## Primary metabolites in heads of adult Drosophila melanogaster on a standard cornmeal diet

Adult fruit flies kept on a plain cornmeal diet were collected at four times across the day-night cycle and decapitated on dry ice. The heads, which consist largely of brain, eyes and head cuticle, were extracted and profiled for primary metabolites by untargeted gas chromatography–time-of-flight mass spectrometry. The study compared heads and bodies to see where daily feeding rhythms leave a metabolic trace.

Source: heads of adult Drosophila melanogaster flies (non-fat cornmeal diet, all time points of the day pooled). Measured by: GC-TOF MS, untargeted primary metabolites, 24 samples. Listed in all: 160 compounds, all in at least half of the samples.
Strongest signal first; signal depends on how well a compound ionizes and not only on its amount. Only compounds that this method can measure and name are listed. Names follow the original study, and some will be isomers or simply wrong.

- Alanine
- Proline
- Maltose
- Glucose
- beta-Alanine
- Ethanolamine
- Phosphate
- Pyroglutamic acid
- Leucine
- Pyruvic acid
- Ornithine
- Glycine
- Fructose
- Glycerol
- Serine
- Lauric acid
- Valine
- Xylitol
- Glutamic acid
- Stearic acid
- Histidine
- Sucrose
- Isoleucine
- Maltotriose
- Lactic acid
- Sorbitol
- Methionine sulfoxide
- Mannose
- myo-Inositol
- Threonine
- Taurine
- Sarcosine
- Cysteine
- Pyrophosphate
- Palmitic acid
- 3-Hydroxypropionic acid
- MG 18:0
- Lysine
- Glycerol 3-phosphate
- Myristic acid
- Hexuronic acid
- Tryptophan
- Inosine
- Methylmalonic acid
- 4-Aminobutyric acid
- Linolenic acid
- Uracil
- Inulotriose
- Oleic acid
- Phenylalanine
- Sophorose
- AMP
- Phosphoethanolamine
- Isomaltose
- Palmitoleic acid
- Methionine
- Uric acid
- Linoleic acid
- Glycerol 3-galactoside
- Hypoxanthine
- Inosine monophosphate
- beta-Sitosterol
- Succinic acid
- 2-Oxoglutaric acid
- Citrulline
- Nicotinic acid
- Asparagine
- MG 16:0
- 2-Hydroxyglutaric acid
- Citric acid
- Gluconic acid
- Aminomalonic acid
- Xanthine
- Glutamine
- 4-Hydroxybenzoic acid
- Aspartic acid
- Xylulose
- Ergosterol
- CMP
- Ribose
- Dehydroascorbic acid
- Adenosine
- 2-Aminobutyric acid
- 2-Pyrrolidinone
- N-Acetylaspartic acid
- Pelargonic acid
- Urea
- Pantothenic acid
- Raffinose
- 1-Kestose
- Glyceric acid
- Glucose 6-phosphate
- Benzoic acid
- Fumaric acid
- Arachidic acid
- Glucaric acid
- 2-Ketoisocaproic acid
- Malic acid
- Adenine
- Palatinitol
- Fructose 6-phosphate
- Nicotinamide
- Phenylethylamine
- Maltitol
- 1,3-Propanediol
- Hydroxycarbamic acid
- Ribitol
- N-Acetylhexosamine
- 3-Aminoisobutyric acid
- Gluconic acid lactone
- Xylose
- Shikimic acid
- Erythritol
- Lyxitol
- Hexose 6-phosphate
- Tyrosine
- Melezitose
- Parabanic acid
- Glycolic acid
- Guanosine
- Galactinol
- Glucoheptulose
- Lignoceric acid
- Uridine
- Pseudouridine
- Octadecanol
- Ribonic acid
- 2,5-Dihydroxypyrazine
- 3,6-Anhydrogalactose
- UDP-N-acetylglucosamine
- Capric acid
- Spermidine
- Adipic acid
- N-Acetylglutamic acid
- 2-Methylglyceric acid
- Threitol
- Homoserine
- Gamma-tocopherol
- Enolpyruvic acid
- Cellobiose
- Isothreonic acid
- Acetophenone
- Levodopa
- Glycerol 2-phosphate
- Orotic acid
- Cysteinylglycine
- Threonic acid
- 3-Phosphoglyceric acid
- Pipecolic acid
- MG 14:0
- 4-Hydroxybutyric acid
- Inositol 4-phosphate
- Allantoic acid
- Oxalic acid
- N-Acetylmannosamine
- Cholic acid
- 4-Hydroxyhippuric acid
- Thymine
- 3-Hydroxy-3-methylglutaric acid
- Glutaric acid

Alanine and proline are the most intense signals, and the free amino acid pool dominates the top of the list. Neurotransmitter-related compounds such as glutamic acid, 4-aminobutyric acid (GABA) and taurine are detected.